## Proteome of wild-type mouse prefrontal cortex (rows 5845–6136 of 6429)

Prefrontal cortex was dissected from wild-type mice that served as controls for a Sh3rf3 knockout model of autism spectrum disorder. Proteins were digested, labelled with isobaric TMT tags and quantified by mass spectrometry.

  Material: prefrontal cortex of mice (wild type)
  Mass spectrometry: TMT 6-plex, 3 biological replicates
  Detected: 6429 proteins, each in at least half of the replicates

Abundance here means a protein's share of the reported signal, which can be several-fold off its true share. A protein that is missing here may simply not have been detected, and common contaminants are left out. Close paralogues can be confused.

gene name	amount (ppm)
Vcpkmt	2.1
Zcchc17	2.1
Yif1b	2.1
Sdsl	2.1
Gbp7/Gbp3	2.1
Emsy	2.1
Akap6	2.1
Q8VE95	2.1
Nek1	2.1
Brd3	2.1
Rgs19	2.1
Hdac3	2.1
Akap11	2.1
Pde8a	2.1
Ephb1	2.1
Dnajc15	2.1
Man2a1	2.1
Nudt15	2.1
Gnl3l	2.1
Fcgr2/Fcgr3	2.1
Anks1a	2.1
Snap23	2.1
Fam32a	2.1
Q6PIU9	2.1
Nprl2	2.1
Nrbf2	2.1
Mcub	2.1
Ndc1	2.1
Tmem169	2
Zdhhc14	2
Slc35f1	2
Lrrn1	2
Nacc1/Nacc2	2
Wdr6	2
Marchf6	2
Bbs7	2
Fam89b	2
Dnajc17	2
Zcchc18	2
Sts	2
Casc3	2
Cibar1	2
Armcx4	2
Cwc22	2
Arhgef28	2
Bnip3	2
Cry2/Cry1	2
Gtpbp3	2
Sstr2	2
Cnih2	2
Rab27a	2
Afg3l1	2
Kti12	2
Tbkbp1	2
Kdm3b	2
Ing3	2
Tmem50b	2
Cdh20	2
Bcar3	2
Inpp5e	2
Mtg1	2
Mroh1	2
Spg21	2
Mon1a	2
Impa2	2
Rab28	2
Slitrk2	2
Plek	2
Abca3	2
Znf428	2
Mblac1	2
Ttc33	2
Cavin3	2
Smpd4	2
Ccnk	1.9
Thoc3	1.9
Osbpl5	1.9
Amd1/Amd2	1.9
Polr2g	1.9
Mtrf1	1.9
Hirip3	1.9
Spred2	1.9
Dtnbp1	1.9
Xkr6	1.9
Zfyve27	1.9
Iws1	1.9
Aqp1	1.9
Sh3pxd2b	1.9
Prr3	1.9
Itch	1.9
Eno3	1.9
Prr12	1.9
Fadd	1.9
Bbs1	1.9
Osbpl7	1.9
Trp53rka	1.9
Nt5e	1.9
Mxra7	1.9
Trim37	1.9
Tnk2	1.8
Ca7	1.8
Polr3f	1.8
Rusc1	1.8
Dguok	1.8
Inpp5b	1.8
Ift122	1.8
Entpd5	1.8
Fbxo45	1.8
Pttg1ip	1.8
Rpa1	1.8
Cdc40	1.8
Lgals9	1.8
Xylb	1.8
Cobll1	1.8
Mre11	1.8
Dhx38	1.8
Ocm	1.8
Terf2	1.8
Nubp1	1.8
Atrnl1	1.8
Slc13a4	1.8
Stard8	1.8
Bscl2	1.8
Fbln1	1.8
Q8BGC1	1.8
Fam135b	1.8
Dph2	1.8
Q8WUR0	1.8
Rnf41	1.8
Gatad2a	1.8
Exosc10	1.8
Spock3	1.8
Zfyve21	1.8
Fbxo4	1.8
Med18	1.8
Lifr	1.8
Lsm11	1.8
Myo1e	1.8
Inmt	1.8
Ccser2	1.8
Cxxc1	1.8
Lonp2	1.8
Enc1	1.8
Fuca2	1.7
Kctd6	1.7
Nr1d2/Nr1d1	1.7
Slc35e1	1.7
Tnrc6c	1.7
Ppfibp1	1.7
Acot8	1.7
Mon1b	1.7
Pkp2	1.7
Bccip	1.7
Ugcg	1.7
Slc7a6os	1.7
Mapkap1	1.7
Usf2/Usf1	1.7
Grb14	1.7
Ift74	1.7
Chlsn	1.7
Cacul1	1.7
Noct	1.7
Xiap	1.7
Mtif3	1.7
Tmem132e	1.7
Itih1	1.7
Tnfaip3	1.7
Prkab1	1.7
Nek4	1.7
Gpr17	1.7
Fars2	1.7
Lemd2	1.7
Rbm4b/Rbm4	1.7
Cdk2ap1/Cdk2ap2	1.7
Wac	1.7
Polr1c	1.7
Slc6a13	1.7
Degs1	1.7
Kpna2	1.7
Crtc3	1.7
Ace2	1.7
Fmo1	1.7
Gan	1.6
Hk2	1.6
Ahi1	1.6
Kat7	1.6
Snx19	1.6
Tlcd4	1.6
Gtf2h2	1.6
Phka2	1.6
Kcnj9	1.6
Sfswap	1.6
Mt1	1.6
Ago3	1.6
Cpsf4	1.6
Pbx3	1.6
Pdzd2	1.6
Snx17	1.6
Serinc3	1.6
Stmn4	1.6
Mrc1	1.6
Zkscan16	1.6
Mapk11	1.6
Bbs2	1.6
Lpar1	1.6
Lyar	1.6
Nvl	1.6
Nol4	1.6
Chrm2	1.6
Dis3	1.6
Lipt2	1.6
Maz	1.6
Mical2	1.6
Itgb3	1.6
Atg13	1.6
Zrsr2-ps1	1.6
Lrrk2	1.6
Fads3	1.6
Tfb1m	1.6
Lrrc58	1.6
Grb10	1.5
Mapk8ip2	1.5
Mettl3	1.5
Azgp1	1.5
Aldh16a1	1.5
Q922M7	1.5
Khdc4	1.5
Yrdc	1.5
Cactin	1.5
Morf4l2	1.5
Dnmbp	1.5
Mrpl28	1.5
Manba	1.5
Tspan5	1.5
Tasor	1.5
Smarcd3	1.5
C4b	1.5
N4bp3	1.5
Kin	1.5
Pggt1b	1.5
Q91WD4	1.5
Traf6	1.5
Iap	1.5
Igfbp6	1.5
Pcdhgc3	1.5
Tmem151a	1.5
Sfxn4	1.4
Zfp362	1.4
Tbc1d20	1.4
Virma	1.4
Trub1	1.4
Ston2	1.4
Rwdd2a	1.4
Hcn3	1.4
Srcap	1.4
Pank1	1.4
Atf7ip	1.4
Myof	1.4
Ercc2	1.4
Ankhd1	1.4
Stk3	1.4
Tmem271rt	1.4
Pcnt	1.4
Pde4dip	1.4
Wdr70	1.4
Ccdc141	1.4
Exosc4	1.4
Lrrc49	1.4
Atxn1	1.4
Galnt1	1.4
Gtf3c4	1.4
Msh6	1.4
Mrpl23	1.4
Ap4s1	1.4
Rhbdd2	1.4
Exosc6	1.4
B3galt6	1.4
Wapl	1.4
Man2a2	1.4
B4gat1	1.3
Shroom1	1.3
Wdr35	1.3
Pcdha4/Pcdha7	1.3
Nipbl	1.3
Sdhaf3	1.3
Nhsl1	1.3
Selenop	1.3
Masp1	1.3
Th	1.3
Ubr7	1.3
Mdga1	1.3
Exosc8	1.3